Proteome of human memory T cells rested in culture for 24 hours (rows 1–204 of 5527)

Memory T cells were isolated from human peripheral blood and kept unstimulated in culture for 24 hours before whole-cell lysis. Memory T cells have met antigen before and respond faster on restimulation than naive cells.

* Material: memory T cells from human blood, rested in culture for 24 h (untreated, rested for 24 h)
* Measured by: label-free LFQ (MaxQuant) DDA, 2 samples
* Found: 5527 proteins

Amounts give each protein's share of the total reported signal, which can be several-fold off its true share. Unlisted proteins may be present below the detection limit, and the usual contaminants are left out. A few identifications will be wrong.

gene name,name,abundance (%)
ACTG1,"Actin, cytoplasmic 2",3.6
MYH9,Myosin-9,2.2
VIM,Vimentin,2
LCP1,Plastin-2,1.9
GAPDH,Glyceraldehyde-3-phosphate dehydrogenase,1.2
H2AC18/H2AC20,Histone H2A type 2-A,0.9
PKM,Pyruvate kinase PKM,0.83
FLNA,Filamin-A,0.83
ANXA6,Annexin A6,0.82
H2BC4,Histone H2B type 1-C/E/F/G/I,0.8
ENO1,Alpha-enolase,0.73
CORO1A,Coronin-1A,0.73
ANXA1,Annexin A1,0.72
CFL1,Cofilin-1,0.7
AHNAK,Neuroblast differentiation-associated protein AHNAK,0.67
PGK1,Phosphoglycerate kinase 1,0.64
ANXA2/ANXA2P2,Annexin A2,0.63
PFN1,Profilin-1,0.63
EEF1A1/EEF1A1P5,Elongation factor 1-alpha 1,0.63
YWHAZ,14-3-3 protein zeta/delta,0.58
H4C1,Histone H4,0.56
HNRNPA2B1,Heterogeneous nuclear ribonucleoproteins A2/B1,0.5
LDHA,L-lactate dehydrogenase A chain,0.5
ARHGDIB,Rho GDP-dissociation inhibitor 2,0.5
PPIA,Peptidyl-prolyl cis-trans isomerase A,0.49
CAP1,Adenylyl cyclase-associated protein 1,0.48
MSN,Moesin,0.47
TPI1,Triosephosphate isomerase,0.45
SAMHD1,Deoxynucleoside triphosphate triphosphohydrolase SAMHD1,0.44
EEF2,Elongation factor 2,0.44
LDHB,L-lactate dehydrogenase B chain,0.43
HNRNPK,Heterogeneous nuclear ribonucleoprotein K,0.43
H1-3,Histone H1.3,0.43
ATP5F1B,"ATP synthase F(1) complex subunit beta, mitochondrial",0.42
ALDOA,Fructose-bisphosphate aldolase A,0.42
TUBB4B,Tubulin beta-4B chain,0.41
ACTR3,Actin-related protein 3,0.4
TLN1,Talin-1,0.4
PLEC,Plectin,0.4
H3-3A/H3-5,Histone H3.3,0.4
HSP90AB1,Heat shock protein HSP 90-beta,0.37
ATP5F1A,"ATP synthase F(1) complex subunit alpha, mitochondrial",0.37
HSPA8,Heat shock cognate 71 kDa protein,0.37
XRCC5,X-ray repair cross-complementing protein 5,0.37
LMNB1,Lamin-B1,0.36
TUBA1B,Tubulin alpha-1B chain,0.35
HSPD1,"60 kDa heat shock protein, mitochondrial",0.35
MDH2,"Malate dehydrogenase, mitochondrial",0.33
HMGB1/HMGB1P1,High mobility group protein B1,0.33
MYL12A,Myosin regulatory light chain 12A,0.31
HNRNPU,Heterogeneous nuclear ribonucleoprotein U,0.3
WDR1,WD repeat-containing protein 1,0.28
SPTAN1,"Spectrin alpha chain, non-erythrocytic 1",0.28
VCP,Transitional endoplasmic reticulum ATPase,0.28
S100A6,Protein S100-A6,0.28
YWHAB,14-3-3 protein beta/alpha,0.28
LMNA,Prelamin-A/C,0.27
DKFZp686J1372,Epididymis luminal protein 189,0.27
HSP90AA1,Heat shock protein HSP 90-alpha,0.27
IQGAP1,Ras GTPase-activating-like protein IQGAP1,0.27
UBA1,Ubiquitin-like modifier-activating enzyme 1,0.27
SPTBN1,"Spectrin beta chain, non-erythrocytic 1",0.27
MYL6,Myosin light chain 6,0.27
PSME1,Proteasome activator complex subunit 1,0.26
TAGLN2,Transgelin-2,0.26
XRCC6,X-ray repair cross-complementing protein 6,0.25
PTBP1,Polypyrimidine tract-binding protein 1,0.24
PDIA3,Protein disulfide-isomerase A3,0.23
PTPRC,Receptor-type tyrosine-protein phosphatase C,0.23
NCL,Nucleolin,0.23
PRKDC,DNA-dependent protein kinase catalytic subunit,0.23
NPM1,Nucleophosmin,0.22
GDI2,Rab GDP dissociation inhibitor beta,0.22
CALM3/CALM2/CALM1,Calmodulin-3,0.22
ACTR2,Actin-related protein 2,0.22
CLTC,Clathrin heavy chain 1,0.21
HNRNPM,Heterogeneous nuclear ribonucleoprotein M,0.21
ARPC2,Actin-related protein 2/3 complex subunit 2,0.21
PRDX2,Peroxiredoxin-2,0.21
TKT,Transketolase,0.21
PEBP1,Phosphatidylethanolamine-binding protein 1,0.2
CAPZB,F-actin-capping protein subunit beta,0.2
S100A11,Protein S100-A11,0.2
CLIC1,Chloride intracellular channel protein 1,0.2
HNRNPL,Heterogeneous nuclear ribonucleoprotein L,0.2
HNRNPA1/HNRNPA1L2,Heterogeneous nuclear ribonucleoprotein A1,0.19
MACROH2A1,Core histone macro-H2A.1,0.19
COTL1,Coactosin-like protein,0.19
RPSA,Small ribosomal subunit protein uS2,0.19
PGAM1,Phosphoglycerate mutase 1,0.19
RAC2,Ras-related C3 botulinum toxin substrate 2,0.19
PSME2,Proteasome activator complex subunit 2,0.18
ACTC1/ACTA1,"Actin, alpha cardiac muscle 1",0.18
HNRNPA3,Heterogeneous nuclear ribonucleoprotein A3,0.18
HSPA5,Endoplasmic reticulum chaperone BiP,0.18
SEPTIN9,Septin-9,0.18
ACTN1,Alpha-actinin-1,0.17
ACTN4,Alpha-actinin-4,0.17
PRDX1,Peroxiredoxin-1,0.17
CSE1L,Exportin-2,0.16
CAPZA1,F-actin-capping protein subunit alpha-1,0.16
H2AZ1,Histone H2A.Z,0.16
PARP1,Poly [ADP-ribose] polymerase 1,0.16
A0A1W2PNV4,Actin-related protein 2/3 complex subunit 1A,0.16
HNRNPH1,Heterogeneous nuclear ribonucleoprotein H,0.16
PARK7,Parkinson disease protein 7,0.16
APEX1,DNA repair nuclease/redox regulator APEX1,0.16
H1-5,Histone H1.5,0.16
RPS27A,Ubiquitin-ribosomal protein eS31 fusion protein,0.16
DDX39B,Spliceosome RNA helicase DDX39B,0.16
LMNB2,Lamin-B2,0.15
HNRNPC,Heterogeneous nuclear ribonucleoprotein C,0.15
TALDO1,Transaldolase,0.15
SET/SETSIP,Protein SET,0.15
DHX9,ATP-dependent RNA helicase A,0.15
KPNB1,Importin subunit beta-1,0.15
APRT,Adenine phosphoribosyltransferase,0.15
RPL4,Large ribosomal subunit protein uL4,0.15
ANXA5,Annexin A5,0.15
HMGB2,High mobility group protein B2,0.15
HNRNPD,Heterogeneous nuclear ribonucleoprotein D0,0.15
ABRACL,Costars family protein ABRACL,0.15
S100A4,Protein S100-A4,0.15
ARHGDIA,Rho GDP-dissociation inhibitor 1,0.15
A0A1W2PQ51,,0.14
PCBP1,Poly(rC)-binding protein 1,0.14
RACK1,Small ribosomal subunit protein RACK1,0.14
MYO1G,Unconventional myosin-Ig,0.14
DYNC1H1,Cytoplasmic dynein 1 heavy chain 1,0.14
ARPC4,Actin-related protein 2/3 complex subunit 4,0.14
GNAI2,Guanine nucleotide-binding protein G(i) subunit alpha-2,0.14
TUBB,Tubulin beta chain,0.14
SERPINB9,Serpin B9,0.14
GPI,Glucose-6-phosphate isomerase,0.14
GLUD1/GLUD2,"Glutamate dehydrogenase 1, mitochondrial",0.13
RPLP0,Large ribosomal subunit protein uL10,0.13
EZR,Ezrin,0.13
RAN,GTP-binding nuclear protein Ran,0.13
LSP1,Lymphocyte-specific protein 1,0.13
SFPQ,"Splicing factor, proline- and glutamine-rich",0.13
SEPTIN7,Septin-7,0.13
CCT2,T-complex protein 1 subunit beta,0.13
MDH1,"Malate dehydrogenase, cytoplasmic",0.13
IDH2,"Isocitrate dehydrogenase [NADP], mitochondrial",0.12
IL16,Pro-interleukin-16,0.12
HINT1,Adenosine 5'-monophosphoramidase HINT1,0.12
HK1,Hexokinase-1,0.12
ANP32A,Acidic leucine-rich nuclear phosphoprotein 32 family member A,0.12
HNRNPUL2,Heterogeneous nuclear ribonucleoprotein U-like protein 2,0.12
CAND1,Cullin-associated NEDD8-dissociated protein 1,0.12
ACO2,"Aconitate hydratase, mitochondrial",0.12
LGALS1,Galectin-1,0.12
PRDX6,Peroxiredoxin-6,0.12
RNH1,Ribonuclease inhibitor,0.12
ATIC,Bifunctional purine biosynthesis protein ATIC,0.12
MATR3,Matrin-3,0.12
SERPINB1,Leukocyte elastase inhibitor,0.12
TUFM,"Elongation factor Tu, mitochondrial",0.12
YWHAQ,14-3-3 protein theta,0.11
HCLS1,Hematopoietic lineage cell-specific protein,0.11
HSPA1B/HSPA1A,Heat shock 70 kDa protein 1B,0.11
CSTB,Cystatin-B,0.11
ILF3,Interleukin enhancer-binding factor 3,0.11
GANAB,Neutral alpha-glucosidase AB,0.11
SEPTIN6,Septin-6,0.11
CCT4,T-complex protein 1 subunit delta,0.11
RPS3,Small ribosomal subunit protein uS3,0.11
HNRNPR,Heterogeneous nuclear ribonucleoprotein R,0.11
RPS8,Small ribosomal subunit protein eS8,0.11
TMSB4X,Thymosin beta-4,0.11
NUMA1,Nuclear mitotic apparatus protein 1,0.11
OGDH,2-oxoglutarate dehydrogenase complex component E1,0.11
EIF4A1,Eukaryotic initiation factor 4A-I,0.11
CCT8,T-complex protein 1 subunit theta,0.11
PPP2R1A,Serine/threonine-protein phosphatase 2A 65 kDa regulatory subunit A alpha isoform,0.11
RECQL,ATP-dependent DNA helicase Q1,0.11
CALR,Calreticulin,0.11
TCP1,T-complex protein 1 subunit alpha,0.11
SUB1,Activated RNA polymerase II transcriptional coactivator p15,0.11
NONO,Non-POU domain-containing octamer-binding protein,0.11
PNP,Purine nucleoside phosphorylase,0.1
PHB1,Prohibitin 1,0.1
HP1BP3,Heterochromatin protein 1-binding protein 3,0.1
LTA4H,Leukotriene A-4 hydrolase,0.1
HNRNPF,Heterogeneous nuclear ribonucleoprotein F,0.1
H2AC11/H2AC14/H2AC12,Histone H2A type 1,0.1
EVL,Ena/VASP-like protein,0.1
SDHA,"Succinate dehydrogenase [ubiquinone] flavoprotein subunit, mitochondrial",0.1
DGKA,Diacylglycerol kinase alpha,0.1
AKR1B1,Aldo-keto reductase family 1 member B1,0.1
TRIM28,Transcription intermediary factor 1-beta,0.1
EIF5A/EIF5AL1/EIF5A2,Eukaryotic translation initiation factor 5A-1,0.099
RPS12,Small ribosomal subunit protein eS12,0.098
RPLP2,Large ribosomal subunit protein P2,0.098
PPP1CA,Serine/threonine-protein phosphatase PP1-alpha catalytic subunit,0.097
RPL7,Large ribosomal subunit protein uL30,0.097
RPL6,Large ribosomal subunit protein eL6,0.097
CCT5,T-complex protein 1 subunit epsilon,0.095
SNRNP200,U5 small nuclear ribonucleoprotein 200 kDa helicase,0.094
HSD17B10,3-hydroxyacyl-CoA dehydrogenase type-2,0.094
HSPA9,"Stress-70 protein, mitochondrial",0.094
CCT3,T-complex protein 1 subunit gamma,0.093
HNRNPA0,Heterogeneous nuclear ribonucleoprotein A0,0.092
ARHGEF1,Rho guanine nucleotide exchange factor 1,0.092

Cytoskeletal proteins and glycolytic enzymes dominate the top of the list. The scaffold protein AHNAK and annexins A1 and A2 appear among the most abundant proteins. Mitochondrial proteins such as HSPD1 and MDH2 also rank high.